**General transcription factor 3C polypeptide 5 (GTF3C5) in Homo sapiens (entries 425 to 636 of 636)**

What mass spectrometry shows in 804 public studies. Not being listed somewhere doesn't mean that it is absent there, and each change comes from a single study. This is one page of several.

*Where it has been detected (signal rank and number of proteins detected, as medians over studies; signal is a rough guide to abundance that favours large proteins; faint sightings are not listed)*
- cultured breast cell line  rank 3600 of 6900 (1 study)
- tumor  rank 3500 of 6200 (1 study)
- colon goblet cells  rank 3600 of 6800 (1 study)
- KURAMOCHI cells  rank 3100 of 5100 (1 study)
- PEO1 cells  rank 3500 of 6300 (1 study)
- LPS141 cells  rank 3600 of 6600 (1 study)
- liver sinusoidal endothelial cells  rank 3700 of 6800 (1 study)
- SW1990 cells  rank 3700 of 7000 (1 study)
- pancreas  rank 3300 of 5400 (2 studies, 2900 to 3700)
- cancer-associated fibroblasts  rank 3600 of 6700 (2 studies, 3100 to 4200)
- induced hepatocytes  rank 3400 of 5900 (1 study)
- EGI-1 cells  rank 3400 of 5800 (1 study)
- mesangial cells  rank 3700 of 6800 (1 study)
- colorectal tumor  rank 4500 of 10000 (1 study)
- astrocytes  rank 3400 of 5600 (1 study)
- HBEC3-KT cells  rank 3100 of 4600 (1 study)
- bronchial epithelial cells (Homo sapiens with Severe acute respiratory syndrome coronavirus 2)  rank 3300 of 5400 (1 study)
- CaOV3 cells  rank 3200 of 5000 (1 study)
- HFFF-TERT fibroblasts (Homo sapiens with Human betaherpesvirus 5)  rank 3800 of 7000 (2 studies, 3100 to 4600)
- NCI-H292 cells  rank 3500 of 6000 (1 study)
- umbilical vein endothelial cells  rank 3600 of 6200 (2 studies, 3100 to 4100)
- N/TERT keratinocytes  rank 3100 of 4700 (1 study)
- skeletal muscle  rank 3300 of 5100 (1 study)
- dermal lymphatic endothelial cells  rank 3100 of 4600 (1 study)
- pancreatic islets  rank 3500 of 5800 (2 studies, 3000 to 4000)
- ovarian carcinoma  rank 3100 of 4400 (1 study)
- peripheral blood mononuclear cells  rank 3600 of 6100 (4 studies, 3200 to 4100)
- exocrine pancreas  rank 3800 of 6700 (1 study)
- 2-cell embryo  rank 3700 of 6100 (1 study)
- monocyte-derived macrophages  rank 3700 of 6200 (2 studies, 3600 to 3800)
- OV231 cells  rank 4000 of 7200 (1 study)
- prostate cancer organoids  rank 4000 of 7100 (1 study)
- HFFF2 cells (Homo sapiens with Human betaherpesvirus 5)  rank 3900 of 6800 (1 study)
- naive T cells  rank 3500 of 5400 (1 study)
- differentiated neural progenitor cells  rank 3700 of 5900 (1 study)
- heart left ventricle  rank 3900 of 6800 (2 studies, 2700 to 5100)
- bronchial epithelial cells  rank 3500 of 5500 (1 study)
- EBC-1 cells  rank 4100 of 7100 (1 study)
- memory T cells  rank 3600 of 5500 (1 study)
- bronchial epithelial cells (Homo sapiens with Severe acute respiratory syndrome-related coronavirus)  rank 3600 of 5400 (1 study)
- tonsil  rank 3400 of 5000 (1 study)
- aortic smooth muscle cells  rank 3500 of 5300 (1 study)
- pelvis bone marrow  rank 3600 of 5500 (1 study)
- thoracic aorta  rank 4000 of 6800 (1 study)
- SK-BR-3 cells  rank 3700 of 5600 (1 study)
- OVSAHO cells  rank 3500 of 5000 (1 study)
- Panc 10.05 cells  rank 3600 of 5500 (1 study)
- valve interstitial cells  rank 4300 of 7600 (1 study)
- cultured adipocytes  rank 3800 of 6000 (1 study)
- HFF-1 cells  rank 4200 of 7200 (2 studies, 3500 to 4900)
- pericytes (Homo sapiens with Severe acute respiratory syndrome coronavirus 2)  rank 4000 of 6500 (1 study)
- retinal pigment epithelium  rank 4200 of 7100 (1 study)
- pericytes  rank 4000 of 6500 (1 study)
- pericytes (Homo sapiens with Human immunodeficiency virus 1 with Severe acute respiratory syndrome coronavirus 2)  rank 4000 of 6500 (1 study)
- NCI-H2030 cells  rank 4000 of 6200 (1 study)
- peripheral blood AML blasts  rank 3800 of 5500 (1 study)
- cholangiocytes  rank 4400 of 7500 (1 study)
- cardiac organoids  rank 4200 of 6600 (1 study)
- bone marrow mesenchymal stromal cells  rank 3900 of 5800 (1 study)
- transplanted colon organoids  rank 4200 of 6700 (1 study)
- exocrine pancreas parenchyma  rank 4000 of 5900 (1 study)
- myocardium  rank 4000 of 6000 (1 study)
- osteoblasts  rank 4400 of 7100 (1 study)
- kidney cortex  rank 4100 of 6200 (1 study)
- placenta barrier model  rank 4400 of 7000 (1 study)
- adrenal gland  rank 4400 of 6900 (2 studies, 4100 to 4700)
- microglia  rank 4500 of 7200 (1 study)
- synovial fibroblasts  rank 4100 of 6000 (1 study)
- articular chondrocytes  rank 4600 of 7200 (1 study)
- HFFF2 cells  rank 4400 of 6700 (1 study)
- liver metastasis  rank 4600 of 7000 (1 study)
- kidney tubulointerstitium  rank 4600 of 6800 (1 study)
- pancreatic neuroendocrine neoplasm  rank 4900 of 7000 (1 study)

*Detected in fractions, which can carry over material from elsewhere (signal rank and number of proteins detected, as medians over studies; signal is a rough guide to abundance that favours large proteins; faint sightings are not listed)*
- HEK293 cells, chromatin  rank 370 of 4500 (1 study)
- HEK293F cells, nucleus  rank 750 of 5100 (1 study)
- rhabdomyosarcoma cells, membranes  rank 840 of 4500 (1 study)
- fibroblasts, nucleus (Homo sapiens with Murine respirovirus)  rank 1100 of 6600 (1 study)
- fibroblasts, nucleus  rank 1100 of 6600 (1 study)
- HCT116 cells, nucleus  rank 930 of 3500 (2 studies, 620 to 1200)
- HEK293 cells, polysome fractions 9-10  rank 850 of 2900 (1 study)
- HEK293T cells, microsomes  rank 1300 of 6400 (1 study)
- Huh7 cells, nucleus  rank 1100 of 4200 (1 study)
- BEAS-2B cells, nucleus  rank 1000 of 3600 (1 study)
- HEK293 cells, nucleoplasm  rank 1100 of 4000 (1 study)
- naive pluripotent stem cells, chromatin  rank 1400 of 5600 (1 study)
- engineered vascular tissue, ECM-enriched extract (guanidine)  rank 2000 of 7800 (1 study)
- IMR-90 cells, insoluble fraction  rank 2100 of 7300 (1 study)

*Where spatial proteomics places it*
- nucleus  NCI-H1568 cells, NCI-H1975 cells, NCI-H2009 cells, NCI-H727 cells, Flp-In 293 cells, U2OS cells

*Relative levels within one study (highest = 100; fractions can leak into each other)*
- embryoid bodies 100, induced pluripotent stem cells 95, foreskin fibroblasts 53
- PLB-985 cells 100, HL-60 cells 87, THP-1 cells 86, OCI-AML2 cells 79, down to ME-1 cells 22
- RPMI-8402 cells 100, COG-LL-332h cells 98, HPB-ALL cells 86, CCRF-HSB-2 cells 84, down to ALL-PO cells 47
- KYSE-270 cells 100, SU.86.86 cells 78, TT cells 44, COR-L24 cells 41
- induced pluripotent stem cells 100, iPSC-derived endothelial cells 28, HUVEC 24
- HEK293T cells 100, Jurkat cells 75, SK-N-AS cells 72, CAL-33 cells 35
- HuH-6 cells 100, Huh7 cells 91, HepG2 cells 85, HuH-1 cells 83, down to SNU-387 cells 35
- MCF7 cells 100, K562 cells 97, LPS141 cells 75, SK-MEL-2 cells 73, down to NCI-H2030 cells 44
- MIA PaCa-2 cells 100, PANC-1 cells 56, HPAC cells 44, SW1990 cells 37, down to Panc 10.05 cells 32
- Huh-6 cells 100, Huh7 cells 91, HepG2 cells 85, HuH-1 cells 83, down to SNU-387 cells 34
- GIN8 cells 100, GIN31 cells 38, GIN28 cells 29, astrocytes 24
- IGROV1 cells 100, ES-2 cells 97, A2780 cells 94, NIH:OVCAR-3 cells 86, down to OVSAHO cells 44

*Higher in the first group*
- shRPL3 with RPL3L expression vs parental RPL3-expressing cells, both with doxycycline for 8 days, in human AC16 cardiomyocyte cell line cells: 1.8x (n=3)
- EBV infection (4 days) vs uninfected, in primary B cells isolated from human peripheral blood and cultured: 1.6x (n=3)
- EBV infection (7 days) vs uninfected, in primary B cells isolated from human peripheral blood and cultured: 1.5x (n=3)
- iPSC 201B7 vs parental dermal fibroblasts, in human induced pluripotent stem cells 201B7 vs human dermal fibroblasts HDF1388 in culture: 4.6x (n=3)
- JC polyomavirus infection (day 14) vs mock infection, in small extracellular vesicles from the supernatant of human iPSC-derived astrocytes: quantified only in JCPyV D14 (n=4)
- hepatocellular carcinoma tumor vs adjacent non-tumor tissue, in liver tissue from patients with hepatocellular carcinoma: 1.8x (n=124)
- PRLX-93936 (500 nM, 10 h) vs DMSO, in human PANC-1 pancreatic cancer cells: 1.6x (n=3)
- doxycycline-induced EWSR1-FLI1 knockdown vs untreated, in human RD-ES Ewing sarcoma cells with doxycycline-inducible EWSR1-FLI1 shRNA: 1.6x (n=3)

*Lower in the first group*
- 6 Gy irradiation (48 h) vs untreated, in PBRM1 knockout cells, in human 1BR3-hTERT immortalized fibroblasts: 1.3x (n=2)
- ITM2B knockdown vs control, in migrasomes purified from human 786-O renal carcinoma cells: 2x (n=3)
- hESC-macrophage engraftment vs no macrophages, day 3, in engineered cardiac microtissues from human embryonic stem cell-derived cardiomyocytes and fibroblasts: 1.6x (n=7)
- day 120 vs day 0 of differentiation, in human cerebral organoids derived from stem cells: 1.3x (n=4)
- cortical organoids (IDMA medium) vs undifferentiated iPSCs, in 10-week cortical organoids differentiated from human induced pluripotent stem cells vs human induced pluripotent stem cells (UCLiOO017-A-1 line): 2.2x (n=3)
- cortical organoids (BrainPhys medium) vs undifferentiated iPSCs, in 10-week cortical organoids differentiated from human induced pluripotent stem cells vs human induced pluripotent stem cells (UCLiOO017-A-1 line): 3.1x (n=3)
- luminespib vs DMSO, in CT5-3hTERT cancer-associated fibroblast spheroids: 1.6x (n=3)
- 5 µM FRB44 vs untreated, in patient-derived GNS166 glioma stem cells cultured as adherent neural stem cell cultures: 1.8x (n=4)
- 5 µM FRB56 vs untreated, in patient-derived GNS166 glioma stem cells cultured as adherent neural stem cell cultures: 1.8x (n=4)
- CSC-enriched spheroids in serum-free 3D culture vs adherent parental cells in serum-containing medium, in human HCT116 colorectal cancer cells: 3.2x (n=3)
- day 12 of hepatogenic differentiation vs day 0 undifferentiated, in human induced pluripotent stem cells undergoing hepatogenic differentiation: 2.4x (n=4)
- day 12 of HC3X differentiation vs day 0 undifferentiated, in human induced pluripotent stem cells undergoing hepatogenic differentiation: 3x (n=4)
- narciclasine (24 h) vs DMSO, in human HMC3 microglial cells: 1.5x (n=3)
- miR-940 overexpression vs control pre-miR transfection, in human HT-1080 fibrosarcoma cells: 1.9x (n=4)
- PSTK knockout vs wild type, in human HT-1080 cells: 1.5x (n=5)
- replicative senescent vs proliferative, both ATP-supplemented, in NP-40-soluble fraction of human IMR90 lung fibroblasts: 1.5x (n=4)
- replicative senescent vs proliferative, in total lysate of human IMR90 lung fibroblasts: 1.6x (n=4)
- Inflachromene (5 days) vs untreated, in proliferative early-passage human IMR90 lung fibroblasts: 1.8x (n=3)
- DMAG-17 (3 days) vs untreated, in proliferative early-passage human IMR90 lung fibroblasts: 2.3x (n=3)
- induced hepatocytes vs iPSCs, both control, in induced hepatocytes differentiated from human iPSCs in culture vs human induced pluripotent stem cells: 3.3x (n=5)
- 9 days of differentiation vs undifferentiated iPSCs, in human iPSC-derived NGN2-induced glial-free excitatory neurons (igNeurons) differentiated from iPSCs: 2.5x (n=3)
- day 60 vs day 5 of maturation, cTnC D65A mutant, in human iPSC-derived cardiomyocytes: 23x (n=3)
- iPSC-derived endothelial cells (day 21) vs undifferentiated iPSCs, in human iPSC-derived endothelial cells vs human induced pluripotent stem cells: 3.4x (n=3)
- day 17 of differentiation vs day 0, in human induced pluripotent stem cells differentiated into keratinocytes in culture: 2x (n=5)
- day 14 of neuronal differentiation vs undifferentiated iPSCs, in human KOLF2.1J iPSCs differentiated into neurons in culture: 1.8x (n=5)
- day 21 of neuronal differentiation vs undifferentiated iPSCs, in human KOLF2.1J iPSCs differentiated into neurons in culture: 1.9x (n=5)
- day 28 of neuronal differentiation vs undifferentiated iPSCs, in human KOLF2.1J iPSCs differentiated into neurons in culture: 2.3x (n=5)
- day 4 of differentiation vs day 0 iPSCs, in human Ff-I01 iPSCs differentiated into hepatocyte-like cells in 2D culture: 1.4x (n=2)
- day 13 of differentiation vs day 0 iPSCs, in human Ff-I01 iPSCs differentiated into hepatocyte-like cells in 2D culture: 1.7x (n=3)
- day 17 of differentiation vs day 0 iPSCs, in human Ff-I01 iPSCs differentiated into hepatocyte-like cells in 2D culture: 2.4x (n=2)
- day 21 of differentiation vs day 0 iPSCs, in human Ff-I01 iPSCs differentiated into hepatocyte-like cells in 2D culture: 2.8x (n=3)
- PMA vs untreated, in SNORD127-inactivated cells, in human K562 cells with SNORD127 gene inactivated: 1.6x (n=3)
- heat shock (0 h recovery) vs mock shock, in NP-40-soluble proteins of human K562 cells: 1.4x (n=3)
- heat shock (1 h recovery) vs mock shock, in NP-40-soluble proteins of human K562 cells: 1.4x (n=3)
- heat shock (3 h recovery) vs mock shock, in NP-40-soluble proteins of human K562 cells: 1.4x (n=3)
- differentiation day 4 (96 h) vs proliferating myoblasts (day -1), in immortalized human KM155C25 skeletal muscle satellite cells: 1.3x (n=3)
- 10 nM R1881 vs ethanol vehicle, in human LNCaP cells grown in charcoal-stripped serum medium: 1.6x (n=3)
- doxycycline-induced expanded PABPN1 (Ala16) vs vehicle, in cytosolic fraction of human MB135 myoblasts with inducible PABPN1 Ala16: 2.1x (n=3)
- palbociclib (7 days) vs DMSO, in serum-containing medium, in human MDA-MB-231 breast cancer cells: 1.8x (n=2)
- palbociclib (7 days) vs DMSO, serum-free medium for the last 24 h, in human MDA-MB-231 breast cancer cells: 1.6x (n=3)
- PC3 prostate cancer cells vs benign RWPE-1 cells, both in MEM, in human PC3 prostate cancer cells vs human RWPE-1 benign prostate epithelial cells: 1.5x (n=3)
- day 8 vs day 0 of neuronal induction, 2D culture, in human ReNcell neural stem cells differentiated into neurons: 1.4x (n=2)
- day 18 vs day 0 of neuronal induction, 2D culture, in human ReNcell neural stem cells differentiated into neurons: 1.5x (n=2)
- differentiation for 10 days vs undifferentiated, wild type, in human SH-SY5Y neuroblastoma cells: 1.6x (n=3)
- PMA-differentiated M0 macrophages vs undifferentiated THP-1 monocytes, in PMA-differentiated human THP-1 macrophages vs human THP-1 cells: 1.7x (n=3)
- aging vs control, in human WI-38 fibroblast cells: 2.9x

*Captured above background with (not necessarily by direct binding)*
- BRD9-TurboID vs mCherry-TurboID control, in streptavidin pull-downs of biotinylated proteins from human A549 cells expressing BRD9-TurboID vs streptavidin pull-downs of biotinylated proteins from human A549 cells expressing mCherry-TurboID: quantified only in BRD9 untreated (n=3)
- EZH2 pull-down vs IgG control, in anti-EZH2 pull-downs from human DIPG007 diffuse midline glioma cells vs anti-IgG control pull-downs from human DIPG007 diffuse midline glioma cells: quantified only in EZH2 IP (n=3)
- METTL3-BirA* (C-terminal) pull-down vs NLS-BirA*, in streptavidin BioID pull-downs from human HEK293 T-REx Flp-In cells: 3x (n=4)
- SRBD1-HA pull-down vs parental cells without HA tag, in anti-HA pull-downs from formaldehyde-crosslinked human HAP1 cells: 3.1x (n=4)
- base-edited endogenous p53-BirA* fusion vs uncut T2A-BirA* cells (no guide RNA), in streptavidin pull-downs from human HCT116 cells: 2.4x (n=3)
- ZCCHC4-GFP pull-down vs GFP alone, in anti-GFP pull-downs from human HEK293 cells expressing ZCCHC4-GFP vs anti-GFP pull-downs from human HEK293 cells expressing GFP: quantified only in ZCCHC4-GFP (n=6)
- wild-type iRhom2-3xHA pull-down vs GFP control, in anti-HA immunoprecipitates from human HEK293 cells stably expressing GFP or HA-tagged mouse iRhom2: quantified only in wild-type iRhom2 (n=3)
- full-length RNPS1-UltraID vs NLS-UltraID control, in streptavidin pull-downs of biotinylated proteins from human HEK293 Flp-In T-REx cells expressing Myc-UltraID constructs: 2.3x (n=4)
- KAT6A WH1 KQ-AA mutant pull-down vs GFP alone, in anti-FLAG pull-downs from human HEK293 cells stably expressing FLAG-HA-tagged proteins: 2.5x (n=3)
- BioID2-RPA1 pull-down vs parental cells without bait, untreated, in streptavidin pull-downs of biotinylated proteins from human HEK293 Flp-In T-REx cells: quantified only in RPA1 untreated (n=3)
- BioID2-RPA3 pull-down vs parental cells without bait, untreated, in streptavidin pull-downs of biotinylated proteins from human HEK293 Flp-In T-REx cells: quantified only in RPA3 untreated (n=3)
- EHMT2-BirA*Flag pull-down vs BirA*Flag alone, in streptavidin pull-downs from human HEK293 cells: 5.1x (n=3)
- BirA*Flag-tLT330 pull-down vs BirA*Flag alone, in streptavidin pull-downs from human HEK293 cells: 2.8x (n=3)
- GATAD1 S102A pull-down vs non-induced control, in anti-FLAG pull-downs from human Flp-In T-REx HEK-293 cells expressing BirA-FLAG-GATAD1: 2x (n=3)
- anti-ADAR1 IP vs IgG IP, in anti-ADAR1 pull-downs from human Flp-In T-REx 293 cells vs anti-IgG pull-downs from human Flp-In T-REx 293 cells: quantified only in ADAR1 IP (n=6)
- eGFP-FAN1 pull-down vs parental cells without GFP-FAN1, in GFP-Trap pull-downs from nuclear-enriched extracts of human HEK293 Flp-In T-REx cells: 3.9x (n=4)
- ZBTB11-GFP pull-down vs GFP alone, in anti-GFP chromatin pull-downs from human HEK293T cells with doxycycline-induced GFP-tagged protein: quantified only in ZBTB11-GFP (n=2)
- ZBTB7A-GFP pull-down vs GFP alone, in anti-GFP chromatin pull-downs from human HEK293T cells with doxycycline-induced GFP-tagged protein: quantified only in ZBTB7A-GFP (n=2)
- TurboID-FOXN4 pull-down vs TurboID alone, in streptavidin pull-downs from human 293T cells expressing TurboID: 6.2x (n=3)
- nucleosome pull-down vs empty beads, in streptavidin-bead pull-downs from human HEK293T cell lysate: quantified only in nucleosome (n=3)
- chromatosome (unmodified H1.2) pull-down vs empty beads, in streptavidin-bead pull-downs from human HEK293T cell lysate: quantified only in chromatosome unmodified (n=3)
- GFP-SPP anti-GFP pull-down vs GFP alone anti-GFP pull-down, in immunoprecipitates from human HEK293T cells: quantified only in anti-GFP, GFP-SPP (n=3)
- TOMM22-FLAG pull-down vs empty vector pull-down, in anti-FLAG pull-downs from mitochondria of human HEK293T cells: 2.2x (n=4)
- MCP-BEL1-VP16x2 pull-down vs unfused MCP pull-down, in anti-FLAG pull-downs from human HEK293T cells expressing dCas9 and a CXCR4-targeting gRNA: quantified only in BEL1-VP16x2 (n=4)
- MCP-VP16x2-BEL1 pull-down vs unfused MCP pull-down, in anti-FLAG pull-downs from human HEK293T cells expressing dCas9 and a CXCR4-targeting gRNA: quantified only in VP16x2-BEL1 (n=4)
- BBS4-GFP pull-down vs GFP alone, in anti-GFP pull-downs from human HEK293T cells transfected with GFP constructs: quantified only in BBS4 bait (n=4)
- BBS6-GFP pull-down vs GFP alone, in anti-GFP pull-downs from human HEK293T cells transfected with GFP constructs: quantified only in BBS6 bait (n=4)
- MYB ChIP vs IgG ChIP, both DMSO-treated, in ChIP pull-downs of crosslinked chromatin from human Jurkat cells: 4.6x (n=4)
- MYB ChIP vs IgG ChIP, both dTAG-treated, in ChIP pull-downs of crosslinked chromatin from human Jurkat cells: 3.3x (n=4)
- ERα-Flag BAR without doxycycline vs with doxycycline (ERα-Flag silenced), in anti-Flag BAR pull-downs from human MCF7-Tet-Off cells with inducible ERα-Flag: 4.3x (n=3)
- ERα BAR vs no-primary-antibody control, in BAR pull-downs from human MCF7 cells: quantified only in ERα BAR (n=3)
- TRIM24 pull-down vs IgG, in RIME pull-downs from human MCF-7 cells: quantified only in MCF-7 TRIM24 (n=4)
- EZH2 ProtA-TurboID vs IgG control, after DMSO, in human NCI-H69 small cell lung cancer cells: 2.3x (n=3)
- TurboID-TRIM52 pull-down vs TurboID-EGFP pull-down, both untreated, in streptavidin pull-downs of biotinylated proteins from human RKO cells expressing TurboID-TRIM52 vs streptavidin pull-downs of biotinylated proteins from human RKO cells expressing TurboID-EGFP: 2.3x (n=3)
- GFP-FAM111A wild type with doxycycline vs no doxycycline, in GFP-Trap pull-downs from human U2OS cells with doxycycline-inducible GFP-FAM111 constructs: 3x (n=3)
- TurboID-TAp53β pull-down vs TurboID alone, in streptavidin pull-downs from human U2OS Flp-In T-REx cells expressing TurboID fusions, induced with tetracycline for 24 h: 3.1x (n=3)
- TurboID-Δ133p53β pull-down vs TurboID alone, in streptavidin pull-downs from human U2OS Flp-In T-REx cells expressing TurboID fusions, induced with tetracycline for 24 h: 2.1x (n=3)
- H3K9me3-targeted ProtA-Turbo vs IgG-targeted control, in streptavidin pull-downs after antibody-targeted ProtA-Turbo biotinylation in human U937 cells: 3.5x (n=3)
- ARID1A antibody pull-down vs IgG control, in anti-ARID1A co-immunoprecipitations from human UROtsa urothelial cells: 4.3x (n=3)
- SUMO2/3 pull-down vs IgG control pull-down, vehicle-treated, in RIME chromatin pull-downs from human VCaP cells: 18x (n=3)

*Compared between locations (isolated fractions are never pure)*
- nucleus vs cytosol, resting cells, in Homo sapiens CD4+ T cells: 2.7x higher (n=3)
- nucleus vs cytoplasm in mock-infected cells, in Homo sapiens cultured cells: 5.4x higher (n=4)
- fibroblasts vs iPSCs, in Homo sapiens: 1.7x lower (n=3)
- foreskin fibroblasts vs H9 embryonic stem cells, in Homo sapiens: 1.5x lower (n=3)
- foreskin fibroblasts vs HS980 embryonic stem cells, in Homo sapiens: 1.7x lower (n=3)
- nuclear vs cytoplasmic fraction, mock-infected, in Homo sapiens foreskin fibroblasts: 5.3x higher (n=3)
- nuclear fraction vs cytoplasmic fraction, in Homo sapiens HEK293F cells: 6x higher (n=4)
- HepG2 cells vs PH5CH hepatocytes, in Homo sapiens: 1.5x higher (n=3)
- HUVECs vs iPSCs, in Homo sapiens: 3.9x lower (n=3)
- neurites vs somata, wild-type ZNF804A, in Homo sapiens iPSC-derived cortical neurons: 3.1x lower (n=5)
- CD44-negative GLAST-negative oligodendrocyte-like cells vs CD44-positive GLAST-positive astrocyte-like cells, in sorted cells of the IDH1-mutant astrocytoma-derived line LGG275 after growth factor withdrawal: 1.5x higher (n=3)
- RKO cells vs iPSCs, in Homo sapiens: 1.5x higher (n=3)

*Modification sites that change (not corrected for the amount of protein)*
- S200 phosphorylation (Q9Y5Q8): 30 min anti-IgM stimulation vs unstimulated, both with DMSO solvent, in human BL-2 Burkitt lymphoma cells: 1.7x higher (n=2)
- S200 phosphorylation (Q9Y5Q8): 10% serum (10 min) vs untreated, in human BT-474 cells: 3.4x higher (n=4)
- S200 phosphorylation (Q9Y5Q8): 10% serum (10 min) vs untreated, in human DLD-1 cells: 5.4x higher (n=4)
- S200 phosphorylation (Q9Y5Q8): okadaic acid vs untreated, in human retinal pigment epithelial cells: 1.4x higher (n=3)
- S208 phosphorylation (Q9Y5Q8): 10% serum (10 min) vs untreated, in human HepG2 cells: 4.7x lower (n=4)
- Y53 phosphorylation (Q9Y5Q8): imatinib vs untreated in K562, in human K562 chronic myeloid leukemia cells and their imatinib-resistant derivative ImR: 2.3x lower (n=4)